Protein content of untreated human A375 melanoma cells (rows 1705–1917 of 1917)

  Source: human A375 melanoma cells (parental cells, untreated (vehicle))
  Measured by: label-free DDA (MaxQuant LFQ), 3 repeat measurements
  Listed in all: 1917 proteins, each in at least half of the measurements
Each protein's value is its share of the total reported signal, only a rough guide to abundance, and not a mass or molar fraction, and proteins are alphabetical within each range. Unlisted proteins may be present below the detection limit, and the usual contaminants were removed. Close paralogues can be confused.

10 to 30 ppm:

| Gene | Accession | Protein |
| --- | --- | --- |
| ADD1 | P35611 | Alpha-adducin |
| ALDH16A1 | Q8IZ83 | Aldehyde dehydrogenase family 16 member A1 |
| AP2M1 | Q96CW1 | AP-2 complex subunit mu |
| APPL1 | Q9UKG1 | DCC-interacting protein 13-alpha |
| ARHGAP18 | Q8N392 | Rho GTPase-activating protein 18 |
| ARMC6 | Q6NXE6 | Armadillo repeat-containing protein 6 |
| BAG6 | P46379 | Large proline-rich protein BAG6 |
| BAZ1B | Q9UIG0 | Tyrosine-protein kinase BAZ1B |
| BROX | Q5VW32 | BRO1 domain-containing protein BROX |
| BUD31 | P41223 | Protein BUD31 homolog |
| C12orf57 | Q99622 | Protein C10 |
| CCDC50 | Q8IVM0 | Coiled-coil domain-containing protein 50 |
| CD2BP2 | O95400 | CD2 antigen cytoplasmic tail-binding protein 2 |
| CDH13 | P55290 | Cadherin-13 |
| CDK9 | P50750 | Cyclin-dependent kinase 9 |
| CHMP2A | O43633 | Charged multivesicular body protein 2a |
| CHMP4A | Q9BY43 | Charged multivesicular body protein 4a |
| CNN2 | Q99439 | Calponin-2 |
| COPG2 | Q9UBF2 | Coatomer subunit gamma-2 |
| COPS7A | Q9UBW8 | COP9 signalosome complex subunit 7a |
| COQ9 | O75208 | Ubiquinone biosynthesis protein COQ9, mitochondrial |
| CPPED1 | Q9BRF8 | Serine/threonine-protein phosphatase CPPED1 |
| CSTF3 | Q12996 | Cleavage stimulation factor subunit 3 |
| CWC15 | Q9P013 | Spliceosome-associated protein CWC15 homolog |
| DDRGK1 | Q96HY6 | DDRGK domain-containing protein 1 |
| DDX54 | Q8TDD1 | ATP-dependent RNA helicase DDX54 |
| DECR1 | Q16698 | 2,4-dienoyl-CoA reductase [(3E)-enoyl-CoA-producing], mitochondrial |
| DIABLO | Q9NR28 | Diablo IAP-binding mitochondrial protein |
| DPP9 | Q86TI2 | Dipeptidyl peptidase 9 |
| EIF4A2 | Q14240 | Eukaryotic initiation factor 4A-II |
| EPB41L1 | Q9H4G0 | Band 4.1-like protein 1 |
| EPS15L1 | Q9UBC2 | Epidermal growth factor receptor substrate 15-like 1 |
| ERLIN1 | O75477 | Erlin-1 |
| EXOSC4 | Q9NPD3 | Exosome complex component RRP41 |
| FAM98A | Q8NCA5 | Protein FAM98A |
| FHOD1 | Q9Y613 | FH1/FH2 domain-containing protein 1 |
| GFUS | Q13630 | GDP-L-fucose synthase |
| GHITM | Q9H3K2 | Growth hormone-inducible transmembrane protein |
| GNL2 | Q13823 | Nucleolar GTP-binding protein 2 |
| GNPNAT1 | Q96EK6 | Glucosamine 6-phosphate N-acetyltransferase |
| GSK3B/GSK3A | P49841 | Glycogen synthase kinase-3 beta |
| GTF2F1 | P35269 | General transcription factor IIF subunit 1 |
| IDE | P14735 | Insulin-degrading enzyme |
| IK | Q13123 | Protein Red |
| ILK | Q13418 | Scaffold protein ILK |
| ITPR3 | Q14573 | Inositol 1,4,5-trisphosphate-gated calcium channel ITPR3 |
| KPNA1 | P52294 | Importin subunit alpha-5 |
| L1CAM | P32004 | Neural cell adhesion molecule L1 |
| LIMCH1 | Q9UPQ0 | LIM and calponin homology domains-containing protein 1 |
| LSM12 | Q3MHD2 | Protein LSM12 |
| LTV1 | Q96GA3 | Protein LTV1 homolog |
| MACROD1 | Q9BQ69 | ADP-ribose glycohydrolase MACROD1 |
| MAGEA10 | P43363 | Melanoma-associated antigen 10 |
| MAK16 | Q9BXY0 | Protein MAK16 homolog |
| MALT1 | Q9UDY8 | Mucosa-associated lymphoid tissue lymphoma translocation protein 1 |
| MOCOS | Q96EN8 | Molybdenum cofactor sulfurase |
| MPRIP | Q6WCQ1 | Myosin phosphatase Rho-interacting protein |
| MRPL53 | Q96EL3 | Large ribosomal subunit protein mL53 |
| MYO1E | Q12965 | Unconventional myosin-Ie |
| NCLN | Q969V3 | BOS complex subunit NCLN |
| NDUFA2 | O43678 | NADH dehydrogenase [ubiquinone] 1 alpha subcomplex subunit 2 |
| NDUFS2 | O75306 | NADH dehydrogenase [ubiquinone] iron-sulfur protein 2, mitochondrial |
| NDUFS8 | O00217 | NADH dehydrogenase [ubiquinone] iron-sulfur protein 8, mitochondrial |
| NELFB | Q8WX92 | Negative elongation factor B |
| NFKB2 | Q00653 | Nuclear factor NF-kappa-B p100 subunit |
| NGDN | Q8NEJ9 | Neuroguidin |
| NIT1 | Q86X76 | Deaminated glutathione amidase |
| NOL3 | O60936 | Nucleolar protein 3 |
| NUDT1 | P36639 | Oxidized purine nucleoside triphosphate hydrolase |
| NUP50 | Q9UKX7 | Nuclear pore complex protein Nup50 |
| NUP85 | Q9BW27 | Nuclear pore complex protein Nup85 |
| OGA | O60502 | Protein O-GlcNAcase |
| ORMDL1/ORMDL2/ORMDL3 | Q9P0S3 | ORM1-like protein 1 |
| OTUD6B | Q8N6M0 | Deubiquitinase OTUD6B |
| PLRG1 | O43660 | Pleiotropic regulator 1 |
| PLS1 | Q14651 | Plastin-1 |
| POLR2A | P24928 | DNA-directed RNA polymerase II subunit RPB1 |
| PPIL4 | Q8WUA2 | Peptidyl-prolyl cis-trans isomerase-like 4 |
| PPP1R18 | Q6NYC8 | Phostensin |
| PPP4R2 | Q9NY27 | Serine/threonine-protein phosphatase 4 regulatory subunit 2 |
| PRPF38A | Q8NAV1 | Pre-mRNA-splicing factor 38A |
| PRPS2 | P11908 | Ribose-phosphate pyrophosphokinase 2 |
| PRRC2A | P48634 | Protein PRRC2A |
| PSME4 | Q14997 | Proteasome activator complex subunit 4 |
| PSPH | P78330 | Phosphoserine phosphatase |
| PTGFRN | Q9P2B2 | Prostaglandin F2 receptor negative regulator |
| PURB | Q96QR8 | Transcriptional regulator protein Pur-beta |
| PYM1 | Q9BRP8 | Partner of Y14 and mago |
| QRICH1 | Q2TAL8 | Transcriptional regulator QRICH1 |
| RIC8A | Q9NPQ8 | Chaperone Ric-8A |
| RNF20 | Q5VTR2 | E3 ubiquitin-protein ligase BRE1A |
| RNF40 | O75150 | E3 ubiquitin-protein ligase BRE1B |
| RRP1 | P56182 | Ribosomal RNA processing protein 1 homolog A |
| RTN3 | O95197 | Reticulon-3 |
| SARS2 | Q9NP81 | Serine--tRNA ligase, mitochondrial |
| SCARB2 | Q14108 | Lysosome membrane protein 2 |
| SEPHS1 | P49903 | Selenide, water dikinase 1 |
| SLC25A13 | Q9UJS0 | Electrogenic aspartate/glutamate antiporter SLC25A13, mitochondrial |
| SLC30A7 | Q8NEW0 | Zinc transporter 7 |
| SMAP | O00193 | Small acidic protein |
| SNAP23 | O00161 | Synaptosomal-associated protein 23 |
| SNX3 | O60493 | Sorting nexin-3 |
| SOD2 | P04179 | Superoxide dismutase [Mn], mitochondrial |
| SPATS2L | Q9NUQ6 | SPATS2-like protein |
| STX4 | Q12846 | Syntaxin-4 |
| SUMF2 | Q8NBJ7 | Inactive C-alpha-formylglycine-generating enzyme 2 |
| SUPT5H | O00267 | Transcription elongation factor SPT5 |
| TBRG4 | Q969Z0 | FAST kinase domain-containing protein 4 |
| TCERG1 | O14776 | Transcription elongation regulator 1 |
| THOC2 | Q8NI27 | THO complex subunit 2 |
| TIMM9 | Q9Y5J7 | Mitochondrial import inner membrane translocase subunit Tim9 |
| TIMMDC1 | Q9NPL8 | Complex I assembly factor TIMMDC1, mitochondrial |
| TNKS1BP1 | Q9C0C2 | 182 kDa tankyrase-1-binding protein |
| TRAPPC3 | O43617 | Trafficking protein particle complex subunit 3 |
| TRIP6 | Q15654 | Thyroid receptor-interacting protein 6 |
| TRMT1 | Q9NXH9 | tRNA (guanine(26)-N(2))-dimethyltransferase |
| U2SURP | O15042 | U2 snRNP-associated SURP motif-containing protein |
| UBE2Z | Q9H832 | Ubiquitin-conjugating enzyme E2 Z |
| UBE3A | Q05086 | Ubiquitin-protein ligase E3A |
| UBL5 | Q9BZL1 | Ubiquitin-like protein 5 |
| USP15 | Q9Y4E8 | Ubiquitin carboxyl-terminal hydrolase 15 |
| UTP6 | Q9NYH9 | U3 small nucleolar RNA-associated protein 6 homolog |
| VAPB | O95292 | Vesicle-associated membrane protein-associated protein B/C |
| WBP2 | Q969T9 | WW domain-binding protein 2 |
| XAB2 | Q9HCS7 | Pre-mRNA-splicing factor SYF1 |
| XPO5 | Q9HAV4 | Exportin-5 |
| YRDC | Q86U90 | Threonylcarbamoyl-AMP synthase |
| ZNF598 | Q86UK7 | E3 ubiquitin-protein ligase ZNF598 |

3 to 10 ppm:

| Gene | Accession | Description |
| --- | --- | --- |
| AAMP | Q13685 | Angio-associated migratory cell protein |
| ABRAXAS2 | Q15018 | BRISC complex subunit Abraxas 2 |
| ACAT2 | Q9BWD1 | Acetyl-CoA acetyltransferase, cytosolic |
| AKAP8 | O43823 | A-kinase anchor protein 8 |
| ARFGAP1 | Q8N6T3 | ADP-ribosylation factor GTPase-activating protein 1 |
| ARFGAP2 | Q8N6H7 | ADP-ribosylation factor GTPase-activating protein 2 |
| ARFIP1 | P53367 | Arfaptin-1 |
| ARIH1 | Q9Y4X5 | E3 ubiquitin-protein ligase ARIH1 |
| CD70 | P32970 | CD70 antigen |
| CDK11A/CDK11B | Q9UQ88 | Cyclin-dependent kinase 11A |
| CHMP1A | Q9HD42 | Charged multivesicular body protein 1a |
| DAG1 | Q14118 | Dystroglycan 1 |
| DBR1 | Q9UK59 | Lariat debranching enzyme |
| DDAH1 | O94760 | N(G),N(G)-dimethylarginine dimethylaminohydrolase 1 |
| DDX24 | Q9GZR7 | ATP-dependent RNA helicase DDX24 |
| DHX38 | Q92620 | Pre-mRNA-splicing factor ATP-dependent RNA helicase PRP16 |
| EGLN1 | Q9GZT9 | Egl nine homolog 1 |
| ELOA | Q14241 | Elongin-A |
| EXOC4 | Q96A65 | Exocyst complex component 4 |
| FRG1 | Q14331 | Protein FRG1 |
| GALNT2 | Q10471 | Polypeptide N-acetylgalactosaminyltransferase 2 |
| GAPVD1 | Q14C86 | GTPase-activating protein and VPS9 domain-containing protein 1 |
| GEMIN6 | Q8WXD5 | Gem-associated protein 6 |
| GPKOW | Q92917 | G-patch domain and KOW motifs-containing protein |
| GSTM3 | P21266 | Glutathione S-transferase Mu 3 |
| HDAC2 | Q92769 | Histone deacetylase 2 |
| HDHD5 | Q9BXW7 | Haloacid dehalogenase-like hydrolase domain-containing 5 |
| IMPDH1 | P20839 | Inosine-5'-monophosphate dehydrogenase 1 |
| IST1 | P53990 | IST1 homolog |
| IVD | P26440 | Isovaleryl-CoA dehydrogenase, mitochondrial |
| KDM1A | O60341 | Lysine-specific histone demethylase 1A |
| LEMD2 | Q8NC56 | LEM domain-containing protein 2 |
| LIMS1/LIMS2 | P48059 | LIM and senescent cell antigen-like-containing domain protein 1 |
| LIN7C | Q9NUP9 | Protein lin-7 homolog C |
| LZTFL1 | Q9NQ48 | Leucine zipper transcription factor-like protein 1 |
| MALSU1 | Q96EH3 | Mitochondrial assembly of ribosomal large subunit protein 1 |
| MAP1S | Q66K74 | Microtubule-associated protein 1S |
| MMS19 | Q96T76 | MMS19 nucleotide excision repair protein homolog |
| MORF4L2 | Q15014 | Mortality factor 4-like protein 2 |
| MRPL41 | Q8IXM3 | Large ribosomal subunit protein mL41 |
| MRPL49 | Q13405 | Large ribosomal subunit protein mL49 |
| MRPL50 | Q8N5N7 | Large ribosomal subunit protein mL50 |
| MTX1 | Q13505 | Metaxin-1 |
| MYEF2 | Q9P2K5 | Myelin expression factor 2 |
| NACC1 | Q96RE7 | Nucleus accumbens-associated protein 1 |
| OGFOD1 | Q8N543 | Prolyl 3-hydroxylase OGFOD1 |
| OXCT1 | P55809 | Succinyl-CoA:3-ketoacid coenzyme A transferase 1, mitochondrial |
| PACSIN2 | Q9UNF0 | Protein kinase C and casein kinase substrate in neurons protein 2 |
| PCYOX1 | Q9UHG3 | Prenylcysteine oxidase 1 |
| PELP1 | Q8IZL8 | Proline-, glutamic acid- and leucine-rich protein 1 |
| PPP4R3A/PPP4R3B | Q6IN85 | Serine/threonine-protein phosphatase 4 regulatory subunit 3A |
| PRKAA1 | Q13131 | 5'-AMP-activated protein kinase catalytic subunit alpha-1 |
| PTPN23 | Q9H3S7 | Tyrosine-protein phosphatase non-receptor type 23 |
| RAB35 | Q15286 | Ras-related protein Rab-35 |
| RBM26 | Q5T8P6 | RNA-binding protein 26 |
| RBM34 | P42696 | RNA-binding protein 34 |
| RELA | Q04206 | Transcription factor p65 |
| RMDN1 | Q96DB5 | Regulator of microtubule dynamics protein 1 |
| RNF214 | Q8ND24 | RING finger protein 214 |
| SEC11A | P67812 | Signal peptidase complex catalytic subunit SEC11A |
| SEC62 | Q99442 | Translocation protein SEC62 |
| SH3GLB2 | Q9NR46 | Endophilin-B2 |
| SIGMAR1 | Q99720 | Sigma non-opioid intracellular receptor 1 |
| SLC20A1 | Q8WUM9 | Sodium-dependent phosphate transporter 1 |
| SMARCD1/SMARCD3 | Q96GM5 | SWI/SNF-related matrix-associated actin-dependent regulator of chromatin subfamily D member 1 |
| STOM | P27105 | Stomatin |
| SZRD1 | Q7Z422 | SUZ RNA-binding domain-containing |
| TACO1 | Q9BSH4 | Translational activator of cytochrome c oxidase 1 |
| THG1L | Q9NWX6 | Probable tRNA(His) guanylyltransferase |
| TJP2 | Q9UDY2 | Tight junction protein 2 |
| TP53BP1 | Q12888 | TP53-binding protein 1 |
| UBA6 | A0AVT1 | Ubiquitin-like modifier-activating enzyme 6 |
| UBE2O | Q9C0C9 | (E3-independent) E2 ubiquitin-conjugating enzyme |
| UBE4B | O95155 | Ubiquitin conjugation factor E4 B |
| UBL4A | P11441 | Ubiquitin-like protein 4A |
| UBQLN2 | Q9UHD9 | Ubiquilin-2 |
| UFC1 | Q9Y3C8 | Ubiquitin-fold modifier-conjugating enzyme 1 |
| USP9X | Q93008 | Ubiquitin carboxyl-terminal hydrolase 9X |
| UTP15 | Q8TED0 | U3 small nucleolar RNA-associated protein 15 homolog |
| UTP4 | Q969X6 | U3 small nucleolar RNA-associated protein 4 homolog |
| VPS37B | Q9H9H4 | Vacuolar protein sorting-associated protein 37B |
| ZC3H14 | Q6PJT7 | Zinc finger CCCH domain-containing protein 14 |
| ZMYND8 | Q9ULU4 | MYND-type zinc finger-containing chromatin reader ZMYND8 |

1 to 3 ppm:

| Gene name | Accession | Name |
| --- | --- | --- |
| COMMD1 | Q8N668 | COMM domain-containing protein 1 |
| IFI35 | P80217 | Interferon-induced 35 kDa protein |